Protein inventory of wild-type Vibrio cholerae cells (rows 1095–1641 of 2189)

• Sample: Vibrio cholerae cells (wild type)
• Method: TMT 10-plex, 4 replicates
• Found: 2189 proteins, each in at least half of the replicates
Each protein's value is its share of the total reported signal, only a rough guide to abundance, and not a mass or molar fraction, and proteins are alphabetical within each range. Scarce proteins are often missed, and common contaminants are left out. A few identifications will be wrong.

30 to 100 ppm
gene	description
anmK	Anhydro-N-acetylmuramic acid kinase
apaG	Protein ApaG
apaH	Bis(5'-nucleosyl)-tetraphosphatase, symmetrical
argF	Ornithine carbamoyltransferase
argG	Argininosuccinate synthase
aroA	3-phosphoshikimate 1-carboxyvinyltransferase
aroE	Shikimate dehydrogenase (NADP(+))
atpB	ATP synthase subunit a
birA	Bifunctional ligase/repressor BirA
cdpA	Cyclic di-GMP phosphodiesterase CdpA
cgtA	GTPase Obg/CgtA
cheR3	Chemotaxis protein methyltransferase 3
cmoA	Carboxy-S-adenosyl-L-methionine synthase
cmoB	tRNA U34 carboxymethyltransferase
coaBC	Coenzyme A biosynthesis bifunctional protein CoaBC
coaD	Phosphopantetheine adenylyltransferase
cpoB	Cell division coordinator CpoB
crl	Sigma factor-binding protein Crl
cysQ	3'(2'),5'-bisphosphate nucleotidase CysQ
dadA	D-amino acid dehydrogenase
dam	DNA adenine methylase
dapF	Diaminopimelate epimerase
dcuC	Probable anaerobic C4-dicarboxylate transporter DcuC
def2	Peptide deformylase 2
djlA	Co-chaperone protein DjlA
dnaQ	DNA polymerase III subunit epsilon
dnaX	DNA polymerase III subunit gamma/tau
dsdA	Probable D-serine dehydratase
dtd	D-aminoacyl-tRNA deacylase
dusA	tRNA-dihydrouridine(20/20a) synthase
epmA	Elongation factor P--(R)-beta-lysine ligase
epsF	Type II secretion system protein F
epsL	Type II secretion system protein L
era	GTPase Era
erpA	Iron-sulfur cluster insertion protein ErpA
fhs	Formate--tetrahydrofolate ligase
fis	DNA-binding protein Fis
flhA	Flagellar biosynthesis protein FlhA
fliA	RNA polymerase sigma factor FliA
fliD	Flagellar hook-associated protein 2
fliG	Flagellar motor switch protein FliG
fliS	Flagellar secretion chaperone FliS
frsA	Esterase FrsA
fruA	PTS system fructose-specific EIIB'BC component
fruk	1-phosphofructokinase
glgC2	Glucose-1-phosphate adenylyltransferase 2
glnD	Bifunctional uridylyltransferase/uridylyl-removing enzyme
gloB	Hydroxyacylglutathione hydrolase
glsA	Glutaminase
gmk	Guanylate kinase
hemA	Glutamyl-tRNA reductase
hemF	Oxygen-dependent coproporphyrinogen-III oxidase
hisB	Histidine biosynthesis bifunctional protein HisB
hisC	Histidinol-phosphate aminotransferase
hisF	Imidazole glycerol phosphate synthase subunit HisF
hisG	ATP phosphoribosyltransferase
hisI	Histidine biosynthesis bifunctional protein HisIE
hlyU	Transcriptional activator HlyU
ilvA	L-threonine dehydratase
infA	Translation initiation factor IF-1
irgA	Iron-regulated outer membrane virulence protein
lexA	LexA repressor
lipB	Octanoyltransferase
lnt	Apolipoprotein N-acyltransferase
lolA	Outer-membrane lipoprotein carrier protein
lolD	Lipoprotein-releasing system ATP-binding protein LolD
lplA	Lipoate-protein ligase A
lptA	Lipopolysaccharide export system protein LptA
lpxB	Lipid-A-disaccharide synthase
lpxC	UDP-3-O-acyl-N-acetylglucosamine deacetylase
lpxK	Tetraacyldisaccharide 4'-kinase
luxP	Autoinducer 2-binding periplasmic protein LuxP
maiA	Probable maleylacetoacetate isomerase
matP	Macrodomain Ter protein
miaA	tRNA dimethylallyltransferase
minC	Probable septum site-determining protein MinC
minE	Cell division topological specificity factor
mltA	Membrane-bound lytic murein transglycosylase A
mltF	Membrane-bound lytic murein transglycosylase F
moaA	GTP 3',8-cyclase
msrA	Peptide methionine sulfoxide reductase MsrA
murB	UDP-N-acetylenolpyruvoylglucosamine reductase
murE	UDP-N-acetylmuramoyl-L-alanyl-D-glutamate--2,6-diaminopimelate ligase
murG	UDP-N-acetylglucosamine--N-acetylmuramyl-(pentapeptide) pyrophosphoryl-undecaprenol N-acetylglucosamine transferase
murI	Glutamate racemase
murQ2	N-acetylmuramic acid 6-phosphate etherase 2
mutL	DNA mismatch repair protein MutL
nadK	NAD kinase
nanE	Putative N-acetylmannosamine-6-phosphate 2-epimerase
nfo	Probable endonuclease 4
nqrD	Na(+)-translocating NADH-quinone reductase subunit D
nrdR	Transcriptional repressor NrdR
nth	Endonuclease III
ntrC	DNA-binding transcriptional regulator NtrC
nudC	NAD-capped RNA hydrolase NudC
orn	Oligoribonuclease
padC	Probable phenolic acid decarboxylase
ppnP	Pyrimidine/purine nucleoside phosphorylase
prmA	Ribosomal protein L11 methyltransferase
prpB	2-methylisocitrate lyase
prtV	Pre-pro-metalloprotease PrtV
pth	Peptidyl-tRNA hydrolase
purK	N5-carboxyaminoimidazole ribonucleotide synthase
purN	Phosphoribosylglycinamide formyltransferase
pyrE	Orotate phosphoribosyltransferase
queF	NADPH-dependent 7-cyano-7-deazaguanine reductase
recD	RecBCD enzyme subunit RecD
recG	ATP-dependent DNA helicase RecG
rep	ATP-dependent DNA helicase Rep
rfaH	Transcription antitermination protein RfaH
rimI	[Ribosomal protein S18]-alanine N-acetyltransferase
rlmD	23S rRNA (uracil(1939)-C(5))-methyltransferase RlmD
rlmH	Ribosomal RNA large subunit methyltransferase H
rlpA	Endolytic peptidoglycan transglycosylase RlpA
rluA	Dual-specificity RNA pseudouridine synthase RluA
rluC	Ribosomal large subunit pseudouridine synthase C
rnc	Ribonuclease 3
rnpA	Ribonuclease P protein component
rpmD	Large ribosomal subunit protein uL30
rpmE2	Large ribosomal subunit protein bL31B
rraB	Regulator of ribonuclease activity B
rsfS	Ribosomal silencing factor RsfS
rsgA	Small ribosomal subunit biogenesis GTPase RsgA
rsmB	Ribosomal RNA small subunit methyltransferase B
rsmG	Ribosomal RNA small subunit methyltransferase G
rstR1	Cryptic phage CTXphi transcriptional repressor RstR
ruvA	Holliday junction branch migration complex subunit RuvA
sbcC	Nuclease SbcCD subunit C
sbcD	Nuclease SbcCD subunit D
sdhE	FAD assembly factor SdhE
secF	Protein-export membrane protein SecF
slmA	Nucleoid occlusion factor SlmA
smg	Protein Smg homolog
smpB	SsrA-binding protein
speG	Spermidine N(1)-acetyltransferase
srkA	Stress response kinase A
tatB	Sec-independent protein translocase protein TatB
tcpF	Toxin coregulated pilus biosynthesis protein F
tolQ	Tol-Pal system protein TolQ
toxR	Cholera toxin transcriptional activator
tpm	Thiopurine S-methyltransferase
trmJ	tRNA (cytidine/uridine-2'-O-)-methyltransferase TrmJ
trpA	Tryptophan synthase alpha chain
trpB	Tryptophan synthase beta chain
trpCF	Tryptophan biosynthesis protein TrpCF
truA	tRNA pseudouridine synthase A
truB	tRNA pseudouridine synthase B
truD	tRNA pseudouridine synthase D
ttcA	tRNA-cytidine(32) 2-sulfurtransferase
ubiD	3-octaprenyl-4-hydroxybenzoate carboxy-lyase
ubiG	Ubiquinone biosynthesis O-methyltransferase
ubiX	Flavin prenyltransferase UbiX
uppS	Ditrans,polycis-undecaprenyl-diphosphate synthase ((2E,6E)-farnesyl-diphosphate specific)
VC_0008	Amino acid ABC transporter, ATP-binding protein
VC_0036	FixG-related protein
VC_0047	LysM domain-containing protein
VC_0058	Carbonic anhydrase, family 3
VC_0071	Transcriptional regulator AsnC
VC_0089	Cytochrome c551 peroxidase
VC_0122	Adenylate cyclase
VC_0129	Hydrolase, haloacid dehalogenase-like family
VC_0135	Lysophospholipase L2
VC_0146	Ribosomal RNA small subunit methyltransferase D
VC_0149	Cell division protein FtsX
VC_0152	Transcriptional regulator, TetR family
VC_0168	Cytochrome c5
VC_0174	SPOR domain-containing protein
VC_0200	Iron(III) compound receptor
VC_0223	ADP-heptose--LPS heptosyltransferase II, putative
VC_0229	Lipopolysaccharide synthesis protein WavE
VC_0236	ADP-heptose--LPS heptosyltransferase II
VC_0259	Lipopolysaccharide biosynthesis protein RfbV
VC_0265	Mechanosensing system component YbdG
VC_0269	Mannose-6-phosphate isomerase
VC_0271	Hemolysin
VC_0285	2-dehydro-3-deoxy-phosphogluconate aldolase
VC_0303	Histidine kinase
VC_0312	NAD(P)H-flavin reductase
VC_0330	Regulator of sigma D
VC_0333	Transcriptional reguator, TetR family
VC_0335	NlpD-related protein
VC_0343	tRNA threonylcarbamoyladenosine biosynthesis protein TsaE
VC_0353	Uncharacterized protein
VC_0355	YheO-like PAS domain protein
VC_0365	Bacterioferritin
VC_0377	CheX domain-containing protein
VC_0381	Uncharacterized protein
VC_0391	Aspartokinase
VC_0398	MSHA biogenesis protein MshH
VC_0400	MSHA biogenesis protein MshJ
VC_0406	MSHA biogenesis protein MshG
VC_0408	MSHA pilin protein MshB
VC_0416	Cell shape-determining protein MreC
VC_0420	YhdP central domain-containing protein
VC_0428	Universal stress protein
VC_0440	Dihydrofolate reductase
VC_0449	Methyl-accepting chemotaxis protein
VC_0450	Membrane-bound lytic murein transglycosylase C
VC_0451	Probable Fe(2+)-trafficking protein
VC_0456	dITP/XTP pyrophosphatase
VC_0459	YggT family protein
VC_0467	UPF0301 protein VC_0467
VC_0491	Uncharacterized protein
VC_0519	GatB/YqeY domain-containing protein
VC_0558	Hemolysin, putative
VC_0585	Hypoxanthine phosphoribosyltransferase
VC_0587	Sulfate permease family protein
VC_0601	ATP-dependent helicase HrpB
VC_0603	PNPLA domain-containing protein
VC_0613	Beta-N-acetylhexosaminidase
VC_0616	Peptide ABC transporter, ATP-binding protein
VC_0617	Peptide ABC transporter, ATP-binding protein
VC_0628	HlyD_D23 domain-containing protein
VC_0632	D-alanyl-D-alanine carboxypeptidase/D-alanyl-D-alanine-endopeptidase
VC_0653	C-di-GMP phosphodiesterase A-related protein
VC_0667	Oxidoreductase Tas, aldo/keto reductase family
VC_0681	Riboflavin biosynthesis protein
VC_0687	Carbon starvation protein A, putative
VC_0700	Soluble lytic murein transglycosylase
VC_0720	Phosphate regulon sensor protein PhoR
VC_0728	PPK2 domain-containing protein
VC_0734	Malate synthase
VC_0750	Iron-binding protein IscA
VC_0753	2Fe-2S ferredoxin
VC_0761	Ancillary SecYEG translocon subunit
VC_0764	Alanyl-tRNA synthetase-related protein
VC_0783	Lactamase_B domain-containing protein
VC_0811	NERD domain-containing protein
VC_0815	HipA_C domain-containing protein
VC_0876	TsaA-like domain-containing protein
VC_0880	Efflux pump component MtrF
VC_0881	UPF0178 protein VC_0881
VC_0890	Geranyltranstransferase
VC_0893	Chemotaxis protein PomB
VC_0896	Transcriptional regulator, LysR family
VC_0901	TPR-repeat-containing protein
VC_0917	UDP-N-acetylglucosamine 2-epimerase
VC_0924	CapK protein, putative
VC_0926	Aspartate-semialdehyde dehydrogenase
VC_0927	UDP-N-acetyl-D-mannosamine transferase
VC_0928	RbmA-like FnIII domain-containing protein
VC_0935	Capsular polysaccharide synthesis enzyme CpsB
VC_0937	Exopolysaccharide biosynthesis protein, putative
VC_0963	VisC-related protein
VC_0992	Glutathione-regulated potassium-efflux system protein KefB, putative
VC_0998	Uncharacterized protein
VC_1001	Dihydrofolate synthase/folylpolyglutamate synthase
VC_1008	Sodium-type flagellar protein MotY
VC_1048	Putative NAD(P)H nitroreductase
VC_1050	Response regulator
VC_1060	SohB protein, peptidase U7 family
VC_1067	GGDEF domain-containing protein
VC_1079	Threonylcarbamoyl-AMP synthase
VC_1082	Response regulator
VC_1084	Histidine kinase
VC_1085	Histidine kinase
VC_1125	Lipoprotein
VC_1152	HDOD domain-containing protein
VC_1156	Histidine kinase
VC_1160	ATP-grasp domain-containing protein
VC_1161	Gonadoliberin III-related protein
VC_1185	GGDEF family protein
VC_1216	GGDEF family protein
VC_1246	SAM-dependent methyltransferase
VC_1250	DUF3943 domain-containing protein
VC_1252	CinA-like protein
VC_1268	L,D-TPase catalytic domain-containing protein
VC_1279	Transporter, BCCT family
VC_1291	Cyclic nucleotide binding protein
VC_1303	Aminodeoxychorismate synthase
VC_1306	YcjX family protein
VC_1309	Ribosomal-protein-alanine acetyltransferase
VC_1310	DUF2947 domain-containing protein
VC_1337	Citrate synthase
VC_1348	Probable cyclic di-GMP phosphodiesterase VC_1348
VC_1353	GGDEF family protein
VC_1358	Uncharacterized membrane protein VC_1358
VC_1359	Amino acid ABC transporter, ATP-binding protein
VC_1369	NMT1 domain-containing protein
VC_1373	DnaK-related protein
VC_1376	GGDEF family protein
VC_1394	Methyl-accepting chemotaxis protein
VC_1398	Chemotaxis protein CheY
VC_1407	ATP-dependent RNA helicase RhlE
VC_1413	Methyl-accepting chemotaxis protein
VC_1427	Spermidine/putrescine ABC transporter, permease protein
VC_1429	Proline and glycine rich transmembrane protein gene in bax
VC_1438	CcoH
VC_1443	Uncharacterized protein
VC_1480	DUF3634 domain-containing protein
VC_1498	GAF domain-containing protein
VC_1508	Nucleotide-binding protein VC_1508
VC_1511	Formate dehydrogenase, cytochrome B556 subunit
VC_1516	Iron-sulfur cluster-binding protein
VC_1522	Sigma-54 dependent response regulator
VC_1527	Molybdopterin molybdenumtransferase
VC_1554	Glycerophosphoryl diester phosphodiesterase, putative
VC_1585	Catalase
VC_1590	Acetolactate synthase
VC_1591	Oxidoreductase, short-chain dehydrogenase/reductase family
VC_1596	Galactose-1-phosphate uridylyltransferase
VC_1600	DUF2726 domain-containing protein
VC_1606	Outer membrane protein
VC_1629	ABC3 transporter permease C-terminal domain-containing protein
VC_1649	Trypsin, putative
VC_1652	Response regulator VieA
VC_1659	YbhG-like alpha-helical hairpin domain-containing protein
VC_1664	ABC transporter, periplasmic substrate-binding protein, putative
VC_1675	Multidrug resistance protein, putative
VC_1678	Phage shock protein A
VC_1680	Peptide ABC transporter, periplasmic peptide-binding protein
VC_1681	Peptide ABC transporter, permease protein
VC_1683	Peptide ABC transporter, ATP-binding protein
VC_1696	DNA-binding protein inhibitor Id-2-related protein
VC_1709	Zinc protease, insulinase family
VC_1711	UPF0313 protein VC_1711
VC_1718	DUF218 domain-containing protein
VC_1719	DNA-binding response regulator TorR
VC_1751	Small-conductance mechanosensitive channel
VC_1755	ABC_trans_aux domain-containing protein
VC_1767	DUF262 domain-containing protein
VC_1768	Methylase_S domain-containing protein
VC_1775	Transcriptional regulator, RpiR family
VC_1783	N-acetylglucosamine-6-phosphate deacetylase
VC_1822	PTS system, fructose-specific IIABC component
VC_1837	TolA protein
VC_1843	Cytochrome d ubiquinol oxidase, subunit II
VC_1851	Histidine kinase
VC_1864	Amino acid ABC transporter, ATP-binding protein
VC_1882	Lipoprotein-releasing system transmembrane protein lolE
VC_1888	Hemolysin-related protein
VC_1893	APH domain-containing protein
VC_1910	tRNA-(MS[2]IO[6]A)-hydroxylase
VC_1965	TetR_C_33 domain-containing protein
VC_1967	Methyl-accepting chemotaxis protein
VC_1977	Aspartate aminotransferase, putative
VC_1978	5'-deoxynucleotidase VC_1978
VC_1987	Outer membrane lipoprotein Slp, putative
VC_1989	tRNA threonylcarbamoyladenosine biosynthesis protein TsaB
VC_1997	Lipoprotein
VC_2001	Putative glucose-6-phosphate 1-epimerase
VC_2003	rRNA (Guanine-N1-)-methyltransferase
VC_2007	Transcriptional regulator, ROK family
VC_2011	Outer membrane protein beta-barrel domain-containing protein
VC_2026	Large ribosomal RNA subunit accumulation protein YceD
VC_2038	Phosphorelay protein LuxU
VC_2044	Glutaredoxin
VC_2058	DUF2802 domain-containing protein
VC_2061	ParA family protein
VC_2090	Succinate dehydrogenase hydrophobic membrane anchor subunit
VC_2097	Esterase/lipase YbfF, putative
VC_2112	YfcL protein
VC_2125	Flagellar motor switch protein FliN
VC_2127	Flagellar protein FliL
VC_2130	Flagellum-specific ATP synthase FliI
VC_2159	Glycine cleavage system transcriptional repressor
VC_2160	Bacterioferritin comigratory protein
VC_2164	Putative beta-barrel assembly-enhancing protease
VC_2204	Negative regulator of flagellin synthesis
VC_2208	Flagellar protein FlgT
VC_2222	Smr domain-containing protein
VC_2232	TIGR03503 family protein
VC_2253	Putative zinc metalloprotease VC_2253
VC_2299	Peptidyl-prolyl cis-trans isomerase
VC_2311	HesA/MoeB/ThiF family protein
VC_2332	Acetyltransferase, GNAT family
VC_2334	Zinc transporter ZntB
VC_2340	HD-GYP domain-containing protein
VC_2344	PilZ domain-containing protein
VC_2345	Phosphoserine phosphatase
VC_2352	Nucleoside permease
VC_2356	Sodium/alanine symporter
VC_2366	Putative 4-hydroxy-4-methyl-2-oxoglutarate aldolase
VC_2369	Aerobic respiration control sensor protein
VC_2377	Glutamate synthase, small subunit
VC_2392	Mutator MutT protein
VC_2426	Prepilin leader peptidase/N-methyltransferase
VC_2432	Esterase YqiA
VC_2445	General secretion pathway protein A
VC_2453	Phosphorelay protein LuxU
VC_2500	Lipopolysaccharide export system permease protein LptF
VC_2504	2-hydroxyacid dehydrogenase family protein
VC_2517	Phospholipid-binding protein MlaC
VC_2519	Intermembrane phospholipid transport system permease protein MlaE
VC_2520	ABC transporter, ATP-binding protein
VC_2524	3-deoxy-D-manno-octulosonate 8-phosphate phosphatase KdsC
VC_2529	RNA polymerase sigma-54 factor
VC_2530	Sigma-54 modulation protein, putative
VC_2531	PTS system, nitrogen regulatory IIA component
VC_2539	Thiamine-binding periplasmic protein
VC_2547	Translocation and assembly module TamB C-terminal domain-containing protein
VC_2557	TIGR03899 family protein
VC_2630	Fimbrial assembly protein
VC_2638	Pyridine nucleotide-disulfide oxidoreductase, class I
VC_2666	Transcriptional regulator
VC_2669	5-carboxymethyl-2-hydroxymuconate delta isomerase, putative
VC_2697	GGDEF family protein
VC_2705	Sodium/solute symporter, putative
VC_2721	MutT/nudix family protein
VC_2735	Heat shock protein 15
VC_A0025	Transporter, NadC family
VC_A0033	Phosphatase
VC_A0042	Cyclic di-GMP binding protein VCA0042
VC_A0043	N-acetyltransferase domain-containing protein
VC_A0050	Tetratricopeptide repeat protein
VC_A0052	IS1 family transposase
VC_A0055	DUF1722 domain-containing protein
VC_A0068	Methyl-accepting chemotaxis protein
VC_A0100	Phage shock protein E
VC_A0101	EAL domain-containing protein
VC_A0108	Type VI secretion system contractile sheath large subunit
VC_A0120	IcmF-related protein
VC_A0129	Ribose ABC transporter, permease protein
VC_A0132	Ribose operon repressor
VC_A0144	Immunogenic protein
VC_A0159	Usp domain-containing protein
VC_A0171	VWFA domain-containing protein
VC_A0173	DUF4381 domain-containing protein
VC_A0175	MoxR-related protein
VC_A0182	Sigma-54 dependent transcriptional regulator
VC_A0211	Histidine kinase
VC_A0225	Glutamine amidotransferase type-2 domain-containing protein
VC_A0274	Carbonic anhydrase
VC_A0283	Uncharacterized protein
VC_A0323	Uncharacterized protein
VC_A0324	DNA-damage-inducible protein J
VC_A0328	Biphenyl-2,3-diol 1,2-dioxygenase III-related protein
VC_A0349	RelB protein
VC_A0367	Uncharacterized protein
VC_A0395	Uncharacterized isomerase VC_A0395
VC_A0396	Abi_C domain-containing protein
VC_A0405	Uncharacterized protein
VC_A0406	Outer membrane lipoprotein Blc
VC_A0439	Microcin immunity protein MccF
VC_A0475	Doc protein
VC_A0486	DUF1778 domain-containing protein
VC_A0489	Plasmid stabilization system protein
VC_A0510	Nucleotide pyrophosphatase
VC_A0511	Anaerobic ribonucleoside-triphosphate reductase
VC_A0527	CobW C-terminal domain-containing protein
VC_A0544	OLD protein-like TOPRIM domain-containing protein
VC_A0552	Fatty acid cis/trans isomerase
VC_A0571	Minor tail protein
VC_A0576	Heme transport protein HutA
VC_A0581	Peptidase_M48 domain-containing protein
VC_A0588	Peptide ABC transporter, ATP-binding protein, putative
VC_A0592	MutT/nudix family protein
VC_A0594	Hemolysin
VC_A0600	Repressor protein PhnR, putative
VC_A0608	5'-nucleotidase
VC_A0619	Glyoxalase
VC_A0620	Thiosulfate sulfurtransferase SseA, putative
VC_A0621	Transcriptional regulator, SorC family
VC_A0656	Fructokinase
VC_A0661	Peptidyl-prolyl cis-trans isomerase
VC_A0666	L-serine dehydratase
VC_A0673	Transcriptional regulator, LacI family
VC_A0679	Periplasmic nitrate reductase, electron transfer subunit
VC_A0685	Iron(III) ABC transporter, periplasmic iron-compound-binding protein
VC_A0697	Histidine kinase
VC_A0709	Phosphorelay protein LuxU
VC_A0717	DNA helicase
VC_A0720	Guanylate cyclase-related protein
VC_A0729	Uncharacterized protein
VC_A0734	Outer membrane protein beta-barrel domain-containing protein
VC_A0749	Anaerobic glycerol-3-phosphate dehydrogenase, subunit C
VC_A0762	VWFA domain-containing protein
VC_A0801	Inosine-guanosine kinase
VC_A0803	Serine protease, putative
VC_A0837	Hemolysin, putative
VC_A0838	OsmC/Ohr family protein
VC_A0848	GGDEF family protein
VC_A0849	Uncharacterized protein
VC_A0860	Alpha-amylase
VC_A0862	Long-chain fatty acid transport protein
VC_A0877	Hydrolase, putative
VC_A0882	Non-hemolytic enterotoxin lytic component L1
VC_A0903	Glycerate kinase
VC_A0917	Transcriptional regulator, TetR family
VC_A0930	Inner membrane protein YedI
VC_A0952	Transcriptional regulator, LuxR family
VC_A0954	Chemotaxis protein CheV, putative
VC_A0958	HTH cro/C1-type domain-containing protein
VC_A0960	GGDEF family protein
VC_A0969	Putative quercetin 2,3-dioxygenase VC_A0969
VC_A0996	ABC transporter, ATP-binding protein
VC_A0997	DUF445 domain-containing protein
VC_A1011	Glutaredoxin-related protein
VC_A1016	Lipoprotein
VC_A1023	Flavohemoglobin expression-modulating QEGLA motif protein
VC_A1024	DUF3081 domain-containing protein
VC_A1026	Sel1 repeat family protein
VC_A1035	Glutathione peroxidase
VC_A1055	Transcriptional regulator, LysR family
VC_A1056	Methyl-accepting chemotaxis protein
VC_A1059	Putative pseudouridine methyltransferase
VC_A1068	Transcriptional regulator, AsnC family
VC_A1072	Delta 1-pyrroline-5-carboxylate dehydrogenase domain protein
VC_A1082	GGDEF domain-containing protein
VC_A1088	Methyl-accepting chemotaxis protein
vxrA	Sensor histidine kinase VxrA
ydiU	Protein nucleotidyltransferase YdiU
zapE	Cell division protein ZapE

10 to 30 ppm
gene name	protein
cheB3	Protein-glutamate methylesterase/protein-glutamine glutaminase 3
cheR2	Chemotaxis protein methyltransferase 2
clsA	Cardiolipin synthase A
cqsA	CAI-1 autoinducer synthase
mtlA	PTS system mannitol-specific EIICBA component
pepT	Peptidase T
pstB1	Phosphate import ATP-binding protein PstB 1
ruvB	Holliday junction branch migration complex subunit RuvB
shyC	Peptidoglycan DD-endopeptidase ShyC
tmk	Thymidylate kinase
uvrC	UvrABC system protein C
VC_0175	Deoxycytidylate deaminase-related protein
VC_0274	Lipoprotein
VC_0412	MSHA biogenesis protein MshO
VC_0547	Aspartokinase
VC_0610	Iron(III) ABC transporter, ATP-binding protein
VC_1120	Amino_oxidase domain-containing protein
VC_1217	N-acetyltransferase domain-containing protein
VC_1236	Peptide-methionine (R)-S-oxide reductase
VC_1266	Peptidase_M75 domain-containing protein
VC_1329	Opacity protein-related protein
VC_1364	Hydrolase, haloacid dehalogenase-like family
VC_1367	GGDEF family protein
VC_1415	Hcp protein
VC_1423	Chromosome segregation ATPase
VC_1505	Uncharacterized protein
VC_1563	HlyD_D23 domain-containing protein
VC_1594	Aldose 1-epimerase
VC_1741	Transcriptional regulator, TetR family
VC_1770	Uncharacterized protein
VC_2111	FMN_red domain-containing protein
VC_2286	Methyl-accepting chemotaxis protein
VC_2450	MazG protein
VC_2475	UbiH protein
VC_2513	1-acyl-sn-glycerol-3-phosphate acyltransferase
VC_2637	Peroxiredoxin family protein/glutaredoxin
VC_2750	GGDEF family protein
VC_A0077	Sulfate permease family protein
VC_A0112	FHA domain-containing protein
VC_A0271	HTH cro/C1-type domain-containing protein
VC_A0279	Transcriptional regulator, HTH_3 family
VC_A0768	ATP-dependent RNA helicase, DEAD box family
VC_A0948	Uncharacterized protein
VC_A0998	NADH-dependent flavin oxidoreductase, Oye family